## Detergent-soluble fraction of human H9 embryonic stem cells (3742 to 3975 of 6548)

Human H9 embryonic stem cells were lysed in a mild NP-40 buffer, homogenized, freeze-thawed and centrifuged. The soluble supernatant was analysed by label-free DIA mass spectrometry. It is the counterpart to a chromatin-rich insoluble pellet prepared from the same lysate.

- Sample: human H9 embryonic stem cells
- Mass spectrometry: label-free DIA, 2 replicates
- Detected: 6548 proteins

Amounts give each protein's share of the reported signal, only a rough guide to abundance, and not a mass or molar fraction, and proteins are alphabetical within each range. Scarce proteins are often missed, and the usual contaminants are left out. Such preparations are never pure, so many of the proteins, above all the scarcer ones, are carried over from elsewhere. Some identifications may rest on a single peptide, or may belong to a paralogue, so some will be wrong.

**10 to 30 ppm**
Arf-GAP with coiled-coil, ANK repeat and PH domain-containing protein 2 (ACAP2): annotated in: cell membrane and endosome membrane; Acyl-coenzyme A thioesterase 1 (ACOT1): annotated in: cytoplasm and cytosol; 1-acyl-sn-glycerol-3-phosphate acyltransferase beta (AGPAT2): annotated in: endoplasmic reticulum; A-kinase anchor protein 7 isoform gamma (AKAP7): annotated in: nucleus and cytoplasm; A-kinase anchor protein 8 (AKAP8): annotated in: nucleus and nucleolus; A-kinase anchor protein 8-like (AKAP8L): annotated in: nucleus and pml body; CD166 antigen (ALCAM): annotated in: cell membrane and cell projection; N-acetylglucosamine-6-phosphate deacetylase (AMDHD2); Ankyrin repeat and KH domain-containing protein 1 (ANKHD1): annotated in: cytoplasm; Ankyrin repeat domain-containing protein 46 (ANKRD46): annotated in: membrane; Annexin A4 (ANXA4): annotated in: zymogen granule membrane.
AT-rich interactive domain-containing protein 1B (ARID1B): annotated in: nucleus; ADP-ribosylation factor-like protein 6-interacting protein 6 (ARL6IP6): annotated in: nucleus; Armadillo-like helical domain-containing protein 3 (ARMH3): annotated in: Golgi and cytoplasm; Arf-GAP with SH3 domain, ANK repeat and PH domain-containing protein 3 (ASAP3): annotated in: cytoplasm; Aurora kinase A (AURKA): annotated in: cytoplasm and cytoskeleton; BET1-like protein (BET1L): annotated in: Golgi; Myc box-dependent-interacting protein 1 (BIN1): annotated in: nucleus and cytoplasm; Dual E2 ubiquitin-conjugating enzyme/E3 ubiquitin-protein ligase BIRC6 (BIRC6): annotated in: Golgi and endosome; BLOC-1-related complex subunit 5 (BORCS5): annotated in: lysosome; TATA-binding protein-associated factor 172 (BTAF1): annotated in: nucleus; UPF0489 protein C5orf22 (C5orf22).
Core-binding factor subunit beta (CBFB): annotated in: nucleus; E3 ubiquitin-protein ligase Hakai (CBLL1): annotated in: nucleus and nucleoplasm; Chromobox protein homolog 2 (CBX2): annotated in: nucleus and chromosome; Cyclin-Y-like protein 1 (CCNYL1): annotated in: cell membrane; CD44 antigen (CD44): annotated in: cell membrane and cell projection; Cell surface hyaluronidase CEMIP2 (CEMIP2): annotated in: cell membrane; Ceramide synthase 6 (CERS6): annotated in: endoplasmic reticulum; Centrin-3 (CETN3): annotated in: cytoplasm and cytoskeleton; Chromodomain-helicase-DNA-binding protein 8 (CHD8): annotated in: nucleus; Chondroitin sulfate synthase 2 (CHPF): annotated in: Golgi and cytoplasm; Chromatin accessibility complex protein 1 (CHRAC1): annotated in: nucleus.
Catechol O-methyltransferase (COMT): annotated in: cytoplasm and cell membrane; COP9 signalosome complex subunit 7a (COPS7A): annotated in: cytoplasm and nucleus; Ubiquinone biosynthesis protein COQ9, mitochondrial (COQ9): annotated in: mitochondrion; Cullin-4B (CUL4B): annotated in: cytoplasm and nucleus; Copper homeostasis protein cutC homolog (CUTC): annotated in: cytoplasm and nucleus; CWF19-like protein 1 (CWF19L1); Cytoplasmic FMR1-interacting protein 2 (CYFIP2): annotated in: cytoplasm and nucleus; Cysteine-rich and transmembrane domain-containing protein 1 (CYSTM1): annotated in: membrane; Diacylglycerol lipase-beta (DAGLB): annotated in: cell membrane; m7GpppX diphosphatase (DCPS): annotated in: cytoplasm and nucleus; Probable ATP-dependent RNA helicase DDX49 (DDX49): annotated in: nucleus and nucleolus.
Putative DENN domain-containing protein 10 B (DENND10P1/DENND10): annotated in: late endosome; Deubiquitinase DESI2 (DESI2): annotated in: cytoplasm; D-glutamate cyclase, mitochondrial (DGLUCY): annotated in: mitochondrion; Dehydrogenase/reductase SDR family member 7B (DHRS7B): annotated in: endoplasmic reticulum; 2-oxoadipate dehydrogenase complex component E1 (DHTKD1): annotated in: mitochondrion; Disks large homolog 1 (DLG1): annotated in: cell membrane and basolateral cell membrane; DnaJ homolog subfamily B member 12 (DNAJB12): annotated in: endoplasmic reticulum and nucleus; DnaJ homolog subfamily C member 1 (DNAJC1): annotated in: endoplasmic reticulum and nucleus; DnaJ homolog subfamily C member 13 (DNAJC13): annotated in: early endosome and early endosome membrane; DnaJ homolog subfamily C member 17 (DNAJC17): annotated in: cytoplasm and nucleus; Diphthine--ammonia ligase (DPH6).
Desmocollin-2 (DSC2): annotated in: cell membrane and cell junction; Dymeclin (DYM): annotated in: cytoplasm and Golgi; Interferon-induced, double-stranded RNA-activated protein kinase (EIF2AK2): annotated in: cytoplasm and nucleus; Exocyst complex component 6B (EXOC6B); Soluble lamin-associated protein of 75 kDa (FAM169A): annotated in: nucleus; FERM, ARHGEF and pleckstrin domain-containing protein 1 (FARP1): annotated in: cell membrane and synapse; Adrenodoxin, mitochondrial (FDX1): annotated in: mitochondrion; Filamin A-interacting protein 1-like (FILIP1L): annotated in: cytoplasm and membrane; Vascular endothelial growth factor receptor 1 (FLT1): annotated in: cell membrane and endosome; FLYWCH family member 2 (FLYWCH2); Fragile X messenger ribonucleoprotein 1 (FMR1): annotated in: cytoplasm and cytoplasmic ribonucleoprotein granule.
GA-binding protein alpha chain (GABPA): annotated in: nucleus; N-acetylgalactosamine-6-sulfatase (GALNS): annotated in: lysosome; Glutamate--cysteine ligase catalytic subunit (GCLC); Ribosome-releasing factor 2, mitochondrial (GFM2): annotated in: mitochondrion; Guanine nucleotide-binding protein G(i) subunit alpha-1 (GNAI1): annotated in: nucleus and cytoplasm; Glycerol-3-phosphate acyltransferase 4 (GPAT4): annotated in: endoplasmic reticulum; Glypican-1 (GPC1): annotated in: cell membrane and endosome; Growth factor receptor-bound protein 7 (GRB7): annotated in: cytoplasm and cell junction; Beta-adrenergic receptor kinase 1 (GRK2): annotated in: cytoplasm and cell membrane; GrpE protein homolog 2, mitochondrial (GRPEL2): annotated in: mitochondrion; HAUS augmin-like complex subunit 1 (HAUS1): annotated in: cytoplasm and cytoskeleton.
Homer protein homolog 1 (HOMER1): annotated in: cytoplasm and postsynaptic density; Heparan sulfate 2-O-sulfotransferase 1 (HS2ST1): annotated in: Golgi; Voltage-gated hydrogen channel 1 (HVCN1): annotated in: cell membrane and apical cell membrane; Inverted formin-2 (INF2): annotated in: cytoplasm and perinuclear region; Integrin alpha-5 (ITGA5): annotated in: cell membrane and cell junction; Bifunctional arginine demethylase and lysyl-hydroxylase JMJD6 (JMJD6): annotated in: nucleus and nucleoplasm; Histone acetyltransferase KAT8 (KAT8): annotated in: nucleus and chromosome; Kelch-like ECH-associated protein 1 (KEAP1): annotated in: cytoplasm and nucleus; Kinesin-like protein KIF20B (KIF20B): annotated in: nucleus and cytoplasm; Kinesin light chain 2 (KLC2): annotated in: cytoplasm and cytoskeleton; Xylosyl- and glucuronyltransferase LARGE2 (LARGE2): annotated in: Golgi.
Lipid droplet assembly factor 1 (LDAF1): annotated in: endoplasmic reticulum and lipid droplet; Lysosomal acid lipase/cholesteryl ester hydrolase (LIPA): annotated in: lysosome; Lysophospholipid acyltransferase 5 (LPCAT3): annotated in: endoplasmic reticulum; Macoilin (MACO1): annotated in: nucleus and cell projection; Membrane-associated guanylate kinase, WW and PDZ domain-containing protein 1 (MAGI1): annotated in: cell junction and tight junction; Microtubule-associated protein 1A (MAP1A): annotated in: cytoplasm and cytoskeleton; Methionine--tRNA ligase, mitochondrial (MARS2): annotated in: mitochondrion; Methylcrotonoyl-CoA carboxylase subunit alpha, mitochondrial (MCCC1): annotated in: mitochondrion; Mediator of RNA polymerase II transcription subunit 23 (MED23): annotated in: nucleus; Mediator of RNA polymerase II transcription subunit 30 (MED30): annotated in: nucleus; N(6)-adenosine-methyltransferase non-catalytic subunit METTL14 (METTL14): annotated in: nucleus.
Mitochondrial fission factor (MFF): annotated in: mitochondrion and peroxisome; Alpha-1,3-mannosyl-glycoprotein 2-beta-N-acetylglucosaminyltransferase (MGAT1): annotated in: Golgi and cytoplasm; U3 small nucleolar ribonucleoprotein protein MPP10 (MPHOSPH10): annotated in: nucleus and nucleolus; Mpv17-like protein 2 (MPV17L2): annotated in: membrane and mitochondrion; Large ribosomal subunit protein mL55 (MRPL55): annotated in: mitochondrion; Transcription termination factor 3, mitochondrial (MTERF3): annotated in: mitochondrion; 5-formyltetrahydrofolate cyclo-ligase (MTHFS): annotated in: cytoplasm; N-alpha-acetyltransferase 20 (NAA20): annotated in: cytoplasm and nucleus; Nibrin (NBN): annotated in: nucleus and chromosome; Nuclear cap-binding protein subunit 3 (NCBP3): annotated in: nucleus and cytoplasm; Sialidase-1 (NEU1): annotated in: lysosome and cell membrane.
Neugrin (NGRN): annotated in: nucleus and secreted; NmrA-like family domain-containing protein 1 (NMRAL1): annotated in: cytoplasm and perinuclear region; Nucleolar MIF4G domain-containing protein 1 (NOM1): annotated in: nucleus and nucleolus; NOP protein chaperone 1 (NOPCHAP1): annotated in: nucleus; Histone-lysine N-methyltransferase, H3 lysine-36 specific (NSD1): annotated in: nucleus and chromosome; Nuclear ubiquitous casein and cyclin-dependent kinase substrate 1 (NUCKS1): annotated in: nucleus and chromosome; Nucleotide triphosphate diphosphatase NUDT15 (NUDT15); Diphosphoinositol polyphosphate phosphohydrolase NUDT4B (NUDT4B/NUDT4): annotated in: cytoplasm; Dehydrodolichyl diphosphate synthase complex subunit NUS1 (NUS1): annotated in: endoplasmic reticulum; Protein odr-4 homolog (ODR4): annotated in: membrane; Noelin-2 (OLFM2): annotated in: secreted and synapse.
Protein OS-9 (OS9): annotated in: endoplasmic reticulum; Oxysterol-binding protein-related protein 3 (OSBPL3): annotated in: endoplasmic reticulum and cytoplasm; OTU domain-containing protein 7B (OTUD7B): annotated in: cytoplasm and nucleus; Esterase OVCA2 (OVCA2); Poly(ADP-ribose) glycohydrolase (PARG): annotated in: nucleus and cytoplasm; PCNA-associated factor (PCLAF): annotated in: nucleus and cytoplasm; Ethanolamine-phosphate cytidylyltransferase (PCYT2); Protein disulfide-isomerase A5 (PDIA5): annotated in: endoplasmic reticulum; PDZ and LIM domain protein 2 (PDLIM2): annotated in: cytoplasm and nucleus; PDZ domain-containing protein 4 (PDZD4): annotated in: cytoplasm and cell cortex; PHD finger protein 23 (PHF23): annotated in: nucleus and cytoplasm.
GPI-anchor transamidase component PIGU (PIGU): annotated in: endoplasmic reticulum; Phosphatidylinositol 5-phosphate 4-kinase type-2 gamma (PIP4K2C): annotated in: endoplasmic reticulum and cytoplasm; Membrane-associated tyrosine- and threonine-specific cdc2-inhibitory kinase (PKMYT1): annotated in: endoplasmic reticulum and Golgi; Pleckstrin homology domain-containing family O member 2 (PLEKHO2); Proteolipid protein 2 (PLP2): annotated in: membrane; Phospholipid phosphatase 3 (PLPP3): annotated in: cell membrane and basolateral cell membrane; Polyisoprenoid diphosphate/phosphate phosphohydrolase PLPP6 (PLPP6): annotated in: endoplasmic reticulum and nucleus; Phospholipid scramblase 1 (PLSCR1): annotated in: cell membrane and nucleus; Protein O-glucosyltransferase 3 (POGLUT3): annotated in: endoplasmic reticulum; DNA-directed RNA polymerase III subunit RPC6 (POLR3F): annotated in: nucleus; RelA-associated inhibitor (PPP1R13L): annotated in: cytoplasm and nucleus.
Serine/threonine-protein phosphatase 2B catalytic subunit beta isoform (PPP3CB): annotated in: cytoplasm; Serine/threonine-protein phosphatase 4 regulatory subunit 1 (PPP4R1); Protein regulator of cytokinesis 1 (PRC1): annotated in: nucleus and cytoplasm; cAMP-dependent protein kinase type II-beta regulatory subunit (PRKAR2B): annotated in: cytoplasm and cell membrane; Serine/threonine-protein kinase D2 (PRKD2): annotated in: cytoplasm and cell membrane; cAMP-dependent protein kinase catalytic subunit PRKX (PRKX): annotated in: cytoplasm and nucleus; Proline-rich protein 11 (PRR11): annotated in: cytoplasm and nucleus; Prostasin (PRSS8): annotated in: cell membrane and secreted; Tyrosine-protein phosphatase non-receptor type 12 (PTPN12): annotated in: cytoplasm and cell junction; Tyrosine-protein phosphatase non-receptor type 13 (PTPN13): annotated in: cytoplasm and cytoskeleton; Pseudouridine-5'-phosphatase (PUDP).
Pumilio homolog 2 (PUM2): annotated in: cytoplasm and cytoplasmic granule; Periodic tryptophan protein 2 homolog (PWP2): annotated in: nucleus and nucleolus; Glutamine and serine-rich protein 1 (QSER1): annotated in: chromosome; Sulfhydryl oxidase 2 (QSOX2): annotated in: membrane and secreted; Ras-related protein Rab-12 (RAB12): annotated in: recycling endosome membrane and lysosome; Ras-related protein Rab-15 (RAB15): annotated in: cell membrane; Ras-related protein Rab-31 (RAB31): annotated in: Golgi and early endosome; Ras-related protein Rab-34, isoform NARR (RAB34): annotated in: nucleus and nucleolus; Rab5 GDP/GTP exchange factor (RABGEF1): annotated in: cytoplasm and early endosome; Rac GTPase-activating protein 1 (RACGAP1): annotated in: nucleus and cytoplasm; Ran-binding protein 9 (RANBP9): annotated in: cytoplasm and nucleus.
RNA-binding protein 7 (RBM7): annotated in: nucleus and nucleoplasm; Recombining binding protein suppressor of hairless (RBPJ): annotated in: nucleus and cytoplasm; Refilin-B (RFLNB): annotated in: cytoplasm and cytoskeleton; Mitochondrial Rho GTPase 1 (RHOT1): annotated in: mitochondrion; Ribonuclease H2 subunit B (RNASEH2B): annotated in: nucleus; E3 ubiquitin-protein ligase RNF167 (RNF167): annotated in: lysosome and endosome membrane; E3 ubiquitin-protein ligase RNF220 (RNF220): annotated in: cytoplasm and nucleus; Ribonuclease P protein subunit p25-like protein (RPP25L): annotated in: nucleus; Ras-related GTP-binding protein D (RRAGD): annotated in: cytoplasm and nucleus; Rhotekin (RTKN); RWD domain-containing protein 4 (RWDD4).
Protein S100-A4 (S100A4): annotated in: secreted and nucleus; Protein transport protein Sec16A (SEC16A): annotated in: endoplasmic reticulum and Golgi; Nucleoporin SEH1 (SEH1L): annotated in: chromosome and centromere; Selenoprotein S (SELENOS): annotated in: endoplasmic reticulum and cytoplasm; Sentrin-specific protease 3 (SENP3): annotated in: nucleus and nucleolus; SH3 domain-binding protein 4 (SH3BP4): annotated in: membrane and clathrin-coated pit; Solute carrier family 12 member 9 (SLC12A9): annotated in: cell membrane and lysosome; Sialin (SLC17A5): annotated in: basolateral cell membrane and cytoplasmic vesicle; Mitochondrial dicarboxylate carrier (SLC25A10): annotated in: mitochondrion; Solute carrier family 26 member 6 (SLC26A6): annotated in: cell membrane and apical cell membrane; Proton-coupled zinc antiporter SLC30A9, mitochondrial (SLC30A9): annotated in: mitochondrion and nucleus.
Solute carrier family 52, riboflavin transporter, member 2 (SLC52A2): annotated in: cell membrane; 28S rRNA (uridine-N(3))-methyltransferase (SPOUT1): annotated in: cytoplasm and cytoskeleton; STING ER exit protein (STEEP1): annotated in: cytoplasm and endoplasmic reticulum; Syntaxin-5 (STX5): annotated in: endoplasmic reticulum and Golgi; Sin3 histone deacetylase corepressor complex component SDS3 (SUDS3): annotated in: nucleus; SURP and G-patch domain-containing protein 1 (SUGP1): annotated in: nucleus; STAGA complex 65 subunit gamma (SUPT7L): annotated in: nucleus; Polycomb protein SUZ12 (SUZ12): annotated in: nucleus; Tapasin (TAPBP): annotated in: endoplasmic reticulum; TBC1 domain family member 5 (TBC1D5): annotated in: endosome membrane and cytoplasmic vesicle; Transcription elongation factor A protein-like 8 (TCEAL8): annotated in: nucleus.
Transcription factor 20 (TCF20): annotated in: nucleus; Ribosome quality control complex subunit TCF25 (TCF25): annotated in: nucleus and cytoplasm; Tudor and KH domain-containing protein (TDRKH): annotated in: cytoplasm and mitochondrion; Alpha-globin transcription factor CP2 (TFCP2): annotated in: nucleus; Mitochondrial import inner membrane translocase subunit Tim29 (TIMM29): annotated in: mitochondrion; Complex I assembly factor TIMMDC1, mitochondrial (TIMMDC1): annotated in: mitochondrion; TLE family member 5 (TLE5): annotated in: nucleus; Talin-2 (TLN2): annotated in: cytoplasm and cell junction; Transmembrane protein 41A (TMEM41A): annotated in: membrane; DGAT1/2-independent enzyme synthesizing storage lipids (TMEM68): annotated in: endoplasmic reticulum; Thymosin beta-15A (TMSB15A/TMSB15B/TMSB15C): annotated in: cytoplasm and cytoskeleton.
Torsin-1B (TOR1B): annotated in: endoplasmic reticulum and nucleus; EKC/KEOPS complex subunit TP53RK (TP53RK): annotated in: cytoplasm and nucleus; Trafficking protein particle complex subunit 5 (TRAPPC5): annotated in: Golgi and endoplasmic reticulum; TRIO and F-actin-binding protein (TRIOBP): annotated in: nucleus and cytoplasm; Pseudouridylate synthase TRUB1 (TRUB1): annotated in: nucleus and cytoplasm; Tetraspanin-9 (TSPAN9): annotated in: membrane; Tetratricopeptide repeat protein 4 (TTC4): annotated in: nucleus and nucleoplasm; Tetratricopeptide repeat protein 5 (TTC5): annotated in: nucleus and cytoplasm; Transcription termination factor 2 (TTF2): annotated in: cytoplasm and nucleus; UDP-N-acetylhexosamine pyrophosphorylase (UAP1): annotated in: cytoplasm and cytosol; Ubiquitin-conjugating enzyme E2 E2 (UBE2E2).
Ubiquitin carboxyl-terminal hydrolase 28 (USP28): annotated in: nucleus and nucleoplasm; Vacuole membrane protein 1 (VMP1): annotated in: endoplasmic reticulum and cell membrane; Vacuolar protein sorting-associated protein 11 homolog (VPS11): annotated in: endosome and late endosome membrane; von Willebrand factor A domain-containing protein 5A (VWA5A); tRNA (guanine-N(7)-)-methyltransferase non-catalytic subunit WDR4 (WDR4): annotated in: nucleus and chromosome; WD repeat-containing protein 75 (WDR75): annotated in: nucleus and nucleolus; Protein KIBRA (WWC1): annotated in: cytoplasm and perinuclear region; Palmitoyltransferase ZDHHC13 (ZDHHC13): annotated in: Golgi and cytoplasmic vesicle membrane; Zinc finger protein 148 (ZNF148): annotated in: nucleus; Zinc finger protein 217 (ZNF217): annotated in: nucleus; Zinc finger protein 48 (ZNF48): annotated in: nucleus.
Zinc finger protein 738 (ZNF738): annotated in: nucleus; Zinc finger protein 813 (ZNF813): annotated in: nucleus; Outer kinetochore KNL1 complex subunit ZWINT (ZWINT): annotated in: nucleus and chromosome.